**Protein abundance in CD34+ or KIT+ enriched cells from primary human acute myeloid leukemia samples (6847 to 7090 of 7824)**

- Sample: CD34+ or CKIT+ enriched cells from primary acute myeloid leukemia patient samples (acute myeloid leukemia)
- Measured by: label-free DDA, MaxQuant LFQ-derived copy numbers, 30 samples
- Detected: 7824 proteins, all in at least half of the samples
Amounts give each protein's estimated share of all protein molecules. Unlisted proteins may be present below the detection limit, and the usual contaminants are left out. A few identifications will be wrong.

Mediator of RNA polymerase II transcription subunit 13-like (MED13L): 0.054 ppm, detected in 28 of 30; Protein O-linked-mannose beta-1,2-N-acetylglucosaminyltransferase 1 (POMGNT1): 0.054 ppm, detected in 21 of 30; Major facilitator superfamily domain-containing protein 8 (MFSD8): 0.054 ppm, detected in 29 of 30; Centrosomal protein POC5 (POC5): 0.054 ppm; Cell growth regulator with EF hand domain protein 1 (CGREF1): 0.054 ppm, detected in 20 of 30; EEIG family member 2 (EEIG2): 0.054 ppm, detected in 22 of 30; Poly [ADP-ribose] polymerase 2 (PARP2): 0.054 ppm, detected in 23 of 30; Immunoglobulin superfamily member 10 (IGSF10): 0.054 ppm, detected in 21 of 30; Mediator of RNA polymerase II transcription subunit 26 (MED26): 0.054 ppm, detected in 25 of 30; Methyltransferase HEMK2 (HEMK2): 0.054 ppm, detected in 25 of 30; Chondroitin sulfate N-acetylgalactosaminyltransferase 2 (CSGALNACT2): 0.054 ppm, detected in 28 of 30; Tyrosine-protein kinase Mer (MERTK): 0.054 ppm, detected in 27 of 30; Long-chain-fatty-acid--CoA ligase 6 (ACSL6): 0.054 ppm, detected in 28 of 30; Protein PRRC2B (PRRC2B): 0.054 ppm, detected in 29 of 30; WD repeat and coiled-coil-containing protein (WDCP): 0.054 ppm, detected in 29 of 30; RecQ-mediated genome instability protein 1 (RMI1): 0.054 ppm, detected in 27 of 30; Histone acetyltransferase KAT6B (KAT6B): 0.053 ppm, detected in 29 of 30; Ubiquitin-protein ligase E3B (UBE3B): 0.053 ppm, detected in 29 of 30; ELL-associated factor 1 (EAF1): 0.053 ppm, detected in 20 of 30; Kelch-like protein 11 (KLHL11): 0.053 ppm; LIM domain kinase 1 (LIMK1): 0.053 ppm, detected in 26 of 30; PHD finger protein 12 (PHF12): 0.053 ppm; Extracellular matrix protein 1 (ECM1): 0.053 ppm, detected in 26 of 30; EEF1A lysine methyltransferase 1 (EEF1AKMT1): 0.053 ppm, detected in 16 of 30; Guanine nucleotide exchange protein SMCR8 (SMCR8): 0.053 ppm, detected in 26 of 30; Nesprin-2 (SYNE2): 0.053 ppm; E3 ubiquitin-protein ligase MIB1 (MIB1): 0.052 ppm; Probable E3 ubiquitin-protein ligase HECTD4 (HECTD4): 0.052 ppm.
Kinesin-like protein KIF20B (KIF20B): 0.052 ppm, detected in 26 of 30; Ubiquitin carboxyl-terminal hydrolase MINDY-3 (MINDY3): 0.052 ppm, detected in 17 of 30; FGGY carbohydrate kinase domain-containing protein (FGGY): 0.052 ppm, detected in 22 of 30; GON-4-like protein (GON4L): 0.052 ppm, detected in 28 of 30; Histone-lysine N-methyltransferase SUV39H2 (SUV39H2): 0.052 ppm, detected in 23 of 30; 2-amino-3-ketobutyrate coenzyme A ligase, mitochondrial (GCAT): 0.052 ppm, detected in 21 of 30; Serine/threonine-protein kinase Nek1 (NEK1): 0.052 ppm; Folylpolyglutamate synthase, mitochondrial (FPGS): 0.052 ppm, detected in 25 of 30; G patch domain-containing protein 2 (GPATCH2): 0.052 ppm, detected in 27 of 30; Zinc finger protein 64 (ZFP64): 0.052 ppm, detected in 24 of 30; UBX domain-containing protein 2B (UBXN2B): 0.052 ppm, detected in 21 of 30; Probable phospholipid-transporting ATPase IIB (ATP9B): 0.052 ppm, detected in 26 of 30; Serine/threonine-protein kinase ATR (ATR): 0.052 ppm, detected in 28 of 30; Centrosomal protein of 68 kDa (CEP68): 0.052 ppm, detected in 21 of 30; NADH-ubiquinone oxidoreductase chain 1 (MT-ND1): 0.051 ppm, detected in 26 of 30; Nucleoside diphosphate kinase, mitochondrial (NME4): 0.051 ppm, detected in 23 of 30; Zinc finger protein 324A (ZNF324): 0.051 ppm, detected in 20 of 30; TBC1 domain family member 20 (TBC1D20): 0.051 ppm, detected in 28 of 30; Telomerase-binding protein EST1A (SMG6): 0.051 ppm; Metaxin-3 (MTX3): 0.051 ppm, detected in 16 of 30; T-cell acute lymphocytic leukemia protein 1 (TAL1): 0.051 ppm, detected in 16 of 30; 1-acyl-sn-glycerol-3-phosphate acyltransferase delta (AGPAT4): 0.051 ppm, detected in 18 of 30; Coiled-coil domain-containing protein 110 (CCDC110): 0.051 ppm, detected in 24 of 30; Natural killer cell receptor 2B4 (CD244): 0.051 ppm, detected in 21 of 30; Atrial natriuretic peptide receptor 3 (NPR3): 0.05 ppm, detected in 16 of 30; Protein O-mannosyl-transferase TMEM260 (TMEM260): 0.05 ppm, detected in 27 of 30; Rac GTPase-activating protein 1 (RACGAP1): 0.05 ppm, detected in 23 of 30; DNA helicase B (HELB): 0.05 ppm.
Protein TESPA1 (TESPA1): 0.05 ppm, detected in 18 of 30; Kelch-like protein 10 (KLHL10): 0.05 ppm, detected in 18 of 30; Peroxisomal membrane protein PEX13 (PEX13): 0.05 ppm, detected in 24 of 30; Abnormal spindle-like microcephaly-associated protein (ASPM): 0.05 ppm, detected in 28 of 30; snRNA-activating protein complex subunit 5 (SNAPC5): 0.05 ppm, detected in 19 of 30; Zinc finger BED domain-containing protein 3 (ZBED3): 0.05 ppm, detected in 19 of 30; Dystonin (DST): 0.05 ppm; Zinc fingers and homeoboxes protein 2 (ZHX2): 0.05 ppm, detected in 24 of 30; LIM domain kinase 2 (LIMK2): 0.05 ppm, detected in 25 of 30; MBT domain-containing protein 1 (MBTD1): 0.05 ppm, detected in 19 of 30; OTU domain-containing protein 5 (OTUD5): 0.049 ppm, detected in 29 of 30; CDK5 regulatory subunit-associated protein 2 (CDK5RAP2): 0.049 ppm, detected in 29 of 30; Pleckstrin homology domain-containing family O member 1 (PLEKHO1): 0.049 ppm, detected in 22 of 30; Homeobox protein Nkx-2.3 (NKX2-3): 0.049 ppm, detected in 18 of 30; UPF0711 protein C18orf21 (C18orf21): 0.049 ppm, detected in 27 of 30; CMP-N-acetylneuraminate-beta-galactosamide-alpha-2,3-sialyltransferase 2 (ST3GAL2): 0.049 ppm, detected in 23 of 30; Kelch-like protein 42 (KLHL42): 0.049 ppm, detected in 25 of 30; Protein artemis (DCLRE1C): 0.049 ppm, detected in 22 of 30; E3 ubiquitin-protein ligase CHFR (CHFR): 0.049 ppm, detected in 28 of 30; Intraflagellar transport protein 140 homolog (IFT140): 0.049 ppm, detected in 25 of 30; Cullin-7 (CUL7): 0.049 ppm, detected in 27 of 30; Major facilitator superfamily domain-containing protein 6 (MFSD6): 0.049 ppm, detected in 25 of 30; Guanylate-binding protein 3 (GBP3): 0.049 ppm, detected in 23 of 30; SH2 domain-containing protein 3C (SH2D3C): 0.049 ppm, detected in 28 of 30; Unconventional myosin-IXa (MYO9A): 0.049 ppm; Glycoprotein-N-acetylgalactosamine 3-beta-galactosyltransferase 1 (C1GALT1): 0.049 ppm, detected in 21 of 30; S-geranylgeranyl-glutathione receptor P2RY8 (P2RY8): 0.049 ppm, detected in 24 of 30; 4-aminobutyrate aminotransferase, mitochondrial (ABAT): 0.048 ppm, detected in 20 of 30.
Protein regulator of cytokinesis 1 (PRC1): 0.048 ppm, detected in 20 of 30; BLOC-3 complex member HPS4 (HPS4): 0.048 ppm, detected in 28 of 30; RAD51-associated protein 1 (RAD51AP1): 0.048 ppm, detected in 20 of 30; C-X-C chemokine receptor type 2 (CXCR2): 0.048 ppm, detected in 16 of 30; Period circadian protein homolog 1 (PER1): 0.048 ppm, detected in 25 of 30; (Lyso)-N-acylphosphatidylethanolamine lipase (ABHD4): 0.048 ppm, detected in 27 of 30; Leucine-rich repeat protein 1 (LRR1): 0.048 ppm, detected in 27 of 30; Phosphatidylinositol 4-phosphate 5-kinase type-1 alpha (PIP5K1A): 0.048 ppm, detected in 25 of 30; NAD-capped RNA hydrolase NUDT12 (NUDT12): 0.048 ppm, detected in 23 of 30; Centrosomal protein of 192 kDa (CEP192): 0.048 ppm; Homeobox protein TGIF1 (TGIF1): 0.048 ppm, detected in 21 of 30; Protein DENND6A (DENND6A): 0.048 ppm, detected in 27 of 30; Vezatin (VEZT): 0.048 ppm, detected in 24 of 30; Major facilitator superfamily domain-containing protein 3 (MFSD3): 0.048 ppm, detected in 22 of 30; Zinc finger protein 385A (ZNF385A): 0.048 ppm, detected in 19 of 30; Protein Jade-1 (JADE1): 0.048 ppm, detected in 27 of 30; F-box DNA helicase 1 (FBH1): 0.048 ppm; Echinoderm microtubule-associated protein-like 1 (EML1): 0.047 ppm, detected in 24 of 30; C-myc promoter-binding protein (DENND4A): 0.047 ppm, detected in 28 of 30; F-box only protein 30 (FBXO30): 0.047 ppm, detected in 25 of 30; Son of sevenless homolog 2 (SOS2): 0.047 ppm, detected in 27 of 30; Insulin receptor substrate 2 (IRS2): 0.047 ppm, detected in 24 of 30; SCAN domain-containing protein 3 (SCAND3): 0.047 ppm, detected in 17 of 30; NLR family CARD domain-containing protein 3 (NLRC3): 0.047 ppm, detected in 28 of 30; Transferrin receptor protein 2 (TFR2): 0.047 ppm, detected in 17 of 30; Ribonuclease 3 (DROSHA): 0.047 ppm, detected in 27 of 30; Plexin-C1 (PLXNC1): 0.046 ppm, detected in 24 of 30; NEDD4-binding protein 2 (N4BP2): 0.046 ppm, detected in 27 of 30.
Dachshund homolog 1 (DACH1): 0.046 ppm, detected in 15 of 30; Phosphatidylinositol 4-phosphate 5-kinase type-1 gamma (PIP5K1C): 0.046 ppm, detected in 25 of 30; Ankyrin repeat- and BTB/POZ domain-containing protein 3 (ABTB3): 0.046 ppm, detected in 20 of 30; E3 ubiquitin-protein ligase UBR3 (UBR3): 0.046 ppm; Zinc finger MYM-type protein 1 (ZMYM1): 0.046 ppm, detected in 28 of 30; Dedicator of cytokinesis protein 9 (DOCK9): 0.046 ppm, detected in 27 of 30; Casein kinase I isoform epsilon (CSNK1E): 0.046 ppm, detected in 21 of 30; Calmegin (CLGN): 0.046 ppm, detected in 18 of 30; DDB1- and CUL4-associated factor 6 (DCAF6): 0.046 ppm; Protein-serine O-palmitoleoyltransferase porcupine (PORCN): 0.045 ppm, detected in 22 of 30; Tetratricopeptide repeat protein 17 (TTC17): 0.045 ppm, detected in 28 of 30; Sulfiredoxin-1 (SRXN1): 0.045 ppm, detected in 17 of 30; Protein-glucosylgalactosylhydroxylysine glucosidase (PGGHG): 0.045 ppm, detected in 19 of 30; snRNA-activating protein complex subunit 4 (SNAPC4): 0.045 ppm, detected in 23 of 30; Polypeptide N-acetylgalactosaminyltransferase 3 (GALNT3): 0.045 ppm, detected in 20 of 30; Methionine synthase reductase (MTRR): 0.045 ppm, detected in 27 of 30; Zinc finger SWIM domain-containing protein 8 (ZSWIM8): 0.045 ppm; Phosphatidylinositol 4-phosphate 3-kinase C2 domain-containing subunit alpha (PIK3C2A): 0.045 ppm, detected in 29 of 30; Clusterin-associated protein 1 (CLUAP1): 0.045 ppm, detected in 24 of 30; Zinc finger protein 667 (ZNF667): 0.045 ppm, detected in 24 of 30; Fanconi anemia core complex-associated protein 100 (FAAP100): 0.044 ppm; Signal peptide peptidase-like 2B (SPPL2B): 0.044 ppm, detected in 26 of 30; Spectrin alpha chain, erythrocytic 1 (SPTA1): 0.044 ppm, detected in 15 of 30; Endonuclease 8-like 2 (NEIL2): 0.044 ppm, detected in 16 of 30; Annexin A10 (ANXA10): 0.044 ppm, detected in 19 of 30; Ubiquitin-conjugating enzyme E2 S (UBE2S): 0.044 ppm, detected in 16 of 30; Ankyrin repeat and sterile alpha motif domain-containing protein 1B (ANKS1B): 0.044 ppm, detected in 24 of 30; Kelch-like protein 6 (KLHL6): 0.044 ppm, detected in 25 of 30.
Zinc transporter ZIP9 (SLC39A9): 0.044 ppm, detected in 20 of 30; C-C chemokine receptor-like 2 (CCRL2): 0.044 ppm, detected in 18 of 30; Sodium-dependent phosphate transporter 2 (SLC20A2): 0.044 ppm, detected in 24 of 30; Protein-L-isoaspartate O-methyltransferase domain-containing protein 2 (PCMTD2): 0.044 ppm, detected in 27 of 30; Phospholipid-transporting ATPase IG (ATP11C): 0.044 ppm, detected in 26 of 30; Proline and serine-rich protein 1 (PROSER1): 0.044 ppm, detected in 27 of 30; Metalloproteinase inhibitor 2 (TIMP2): 0.043 ppm, detected in 19 of 30; Transcription factor EB (TFEB): 0.043 ppm, detected in 16 of 30; EEF1A lysine methyltransferase 4 (EEF1AKMT4): 0.043 ppm, detected in 16 of 30; tRNA wybutosine-synthesizing protein 3 homolog (TYW3): 0.043 ppm, detected in 22 of 30; Pirin (PIR): 0.043 ppm, detected in 17 of 30; Centrosomal protein of 152 kDa (CEP152): 0.043 ppm; Ras-related protein Rab-20 (RAB20): 0.043 ppm, detected in 17 of 30; NEDD4-binding protein 2-like 2 (N4BP2L2): 0.043 ppm, detected in 25 of 30; Protein ABHD15 (ABHD15): 0.043 ppm, detected in 24 of 30; Ubiquitin carboxyl-terminal hydrolase 32 (USP32): 0.043 ppm, detected in 29 of 30; Transmembrane protein 181 (TMEM181): 0.043 ppm, detected in 28 of 30; Zinc finger protein 292 (ZNF292): 0.043 ppm; Probable RNA-binding protein 18 (RBM18): 0.043 ppm, detected in 20 of 30; tRNA pseudouridine synthase-like 1 (PUSL1): 0.043 ppm, detected in 19 of 30; Protein argonaute-4 (AGO4): 0.043 ppm, detected in 28 of 30; Transmembrane and coiled-coil domain-containing protein 3 (TMCO3): 0.042 ppm, detected in 25 of 30; E3 ubiquitin-protein ligase RNF135 (RNF135): 0.042 ppm, detected in 25 of 30; Pleckstrin homology domain-containing family A member 5 (PLEKHA5): 0.042 ppm, detected in 21 of 30; ETS domain-containing protein Elk-1 (ELK1): 0.042 ppm, detected in 22 of 30; Histone acetyltransferase KAT6A (KAT6A): 0.042 ppm, detected in 28 of 30; Putative heat shock protein HSP 90-alpha A5 (HSP90AA5P): 0.042 ppm, detected in 15 of 30; Protein Jade-3 (JADE3): 0.042 ppm, detected in 25 of 30.
G-protein coupled receptor-associated protein LMBRD2 (LMBRD2): 0.042 ppm, detected in 27 of 30; Adenylate cyclase type 7 (ADCY7): 0.042 ppm, detected in 26 of 30; Myosin-14 (MYH14): 0.041 ppm, detected in 20 of 30; Mitogen-activated protein kinase-binding protein 1 (MAPKBP1): 0.041 ppm, detected in 23 of 30; Homeobox and leucine zipper protein Homez (HOMEZ): 0.041 ppm, detected in 19 of 30; Palmitoyltransferase ZDHHC12 (ZDHHC12): 0.041 ppm, detected in 21 of 30; Protein NOXP20 (FAM114A1): 0.041 ppm, detected in 21 of 30; Myosin-10 (MYH10): 0.041 ppm, detected in 26 of 30; Serine/threonine-protein kinase DCLK3 (DCLK3): 0.041 ppm, detected in 21 of 30; Peroxisomal membrane protein 4 (PXMP4): 0.041 ppm, detected in 17 of 30; Protein MMS22-like (MMS22L): 0.041 ppm, detected in 29 of 30; Mesoderm induction early response protein 3 (MIER3): 0.041 ppm, detected in 27 of 30; Interferon-induced protein with tetratricopeptide repeats 2 (IFIT2): 0.041 ppm, detected in 21 of 30; Intraflagellar transport protein 22 homolog (IFT22): 0.041 ppm, detected in 16 of 30; SEC14-like protein 1 (SEC14L1): 0.041 ppm, detected in 23 of 30; Sterol regulatory element-binding protein cleavage-activating protein (SCAP): 0.041 ppm, detected in 26 of 30; Spindlin-2A (SPIN2A/SPIN2B): 0.041 ppm, detected in 21 of 30; DNA dC->dU-editing enzyme APOBEC-3D (APOBEC3D): 0.041 ppm, detected in 18 of 30; Transforming growth factor beta activator LRRC33 (NRROS): 0.041 ppm, detected in 18 of 30; N-lysine methyltransferase SMYD2 (SMYD2): 0.041 ppm, detected in 20 of 30; Battenin (CLN3): 0.041 ppm, detected in 28 of 30; E3 ubiquitin-protein ligase ZNRF1 (ZNRF1): 0.041 ppm, detected in 26 of 30; Tyrosine-protein kinase ABL2 (ABL2): 0.04 ppm, detected in 29 of 30; All-trans-retinol dehydrogenase [NAD(+)] ADH7 (ADH7): 0.04 ppm, detected in 20 of 30; Tigger transposable element-derived protein 2 (TIGD2): 0.04 ppm, detected in 25 of 30; G patch domain-containing protein 2-like (GPATCH2L): 0.04 ppm, detected in 24 of 30; Zinc finger protein 655 (ZNF655): 0.04 ppm, detected in 21 of 30; Corepressor interacting with RBPJ 1 (CIR1): 0.04 ppm, detected in 21 of 30.
Calcium-responsive transactivator (SS18L1): 0.04 ppm, detected in 27 of 30; Protein Atg16l2 (ATG16L2): 0.04 ppm, detected in 25 of 30; 5-taurinomethyluridine-[tRNA] synthase subunit MTO1, mitochondrial (MTO1): 0.04 ppm, detected in 28 of 30; Protein FAM118A (FAM118A): 0.04 ppm, detected in 19 of 30; Transcription factor E4F1 (E4F1): 0.04 ppm, detected in 27 of 30; Zinc finger protein 132 (ZNF132): 0.04 ppm, detected in 27 of 30; Tyrosine-protein kinase ABL1 (ABL1): 0.039 ppm; Regulator of G-protein signaling 3 (RGS3): 0.039 ppm, detected in 25 of 30; Membrane-bound glycerophospholipid O-acyltransferase 2 (MBOAT2): 0.039 ppm, detected in 21 of 30; Dual specificity protein kinase CLK1 (CLK1): 0.039 ppm, detected in 24 of 30; SPATS2-like protein (SPATS2L): 0.039 ppm, detected in 17 of 30; DNA excision repair protein ERCC-6-like (ERCC6L): 0.039 ppm, detected in 29 of 30; Pseudouridylate synthase TRUB2, mitochondrial (TRUB2): 0.039 ppm, detected in 22 of 30; Ankyrin repeat domain-containing protein 49 (ANKRD49): 0.039 ppm, detected in 22 of 30; Centrobin (CNTROB): 0.039 ppm, detected in 27 of 30; Zinc finger and BTB domain-containing protein 37 (ZBTB37): 0.039 ppm, detected in 19 of 30; Zinc finger BED domain-containing protein 4 (ZBED4): 0.039 ppm, detected in 25 of 30; Protein O-mannose kinase (POMK): 0.039 ppm, detected in 22 of 30; Transcription factor SOX-8 (SOX8): 0.038 ppm, detected in 18 of 30; Phospholipid transfer protein C2CD2L (C2CD2L): 0.038 ppm, detected in 24 of 30; Cytoplasmic phosphatidylinositol transfer protein 1 (PITPNC1): 0.038 ppm, detected in 17 of 30; 1-phosphatidylinositol 4,5-bisphosphate phosphodiesterase beta-1 (PLCB1): 0.038 ppm, detected in 25 of 30; Spindle and kinetochore-associated protein 3 (SKA3): 0.038 ppm, detected in 24 of 30; KAT8 regulatory NSL complex subunit 1-like protein (KANSL1L): 0.038 ppm, detected in 19 of 30; Cyclin-dependent kinase 4 inhibitor D (CDKN2D): 0.038 ppm, detected in 17 of 30; T-cell surface protein tactile (CD96): 0.038 ppm, detected in 16 of 30; WD repeat-containing protein 25 (WDR25): 0.038 ppm, detected in 29 of 30; Complement C4-A (C4A): 0.038 ppm, detected in 23 of 30.
PR domain zinc finger protein 2 (PRDM2): 0.038 ppm, detected in 27 of 30; Kinase suppressor of Ras 1 (KSR1): 0.038 ppm; Coiled-coil domain-containing protein 125 (CCDC125): 0.038 ppm, detected in 23 of 30; RNA-binding E3 ubiquitin-protein ligase MEX3C (MEX3C): 0.038 ppm, detected in 21 of 30; Phosphatidylinositol 4-phosphate 3-kinase C2 domain-containing subunit beta (PIK3C2B): 0.038 ppm, detected in 26 of 30; E3 ubiquitin-protein ligase HERC2 (HERC2): 0.038 ppm, detected in 29 of 30; Sodium-dependent multivitamin transporter (SLC5A6): 0.037 ppm, detected in 27 of 30; Zinc finger protein AEBP2 (AEBP2): 0.037 ppm, detected in 21 of 30; TATA box-binding protein-associated factor RNA polymerase I subunit A (TAF1A): 0.037 ppm, detected in 26 of 30; Metallo-beta-lactamase domain-containing protein 1 (MBLAC1): 0.037 ppm, detected in 19 of 30; Proline and serine-rich protein 2 (PROSER2): 0.037 ppm, detected in 22 of 30; Protein FAM50B (FAM50B): 0.037 ppm, detected in 23 of 30; Very large A-kinase anchor protein (CRYBG3): 0.037 ppm, detected in 24 of 30; Zinc finger protein 264 (ZNF264): 0.037 ppm; Seipin (BSCL2): 0.037 ppm, detected in 23 of 30; Cytochrome P450 2U1 (CYP2U1): 0.037 ppm, detected in 22 of 30; Intraflagellar transport protein 172 homolog (IFT172): 0.037 ppm, detected in 26 of 30; Zinc finger FYVE domain-containing protein 16 (ZFYVE16): 0.037 ppm, detected in 26 of 30; Dynein axonemal heavy chain 8 (DNAH8): 0.037 ppm; E3 ubiquitin-protein ligase makorin-1 (MKRN1): 0.037 ppm, detected in 26 of 30.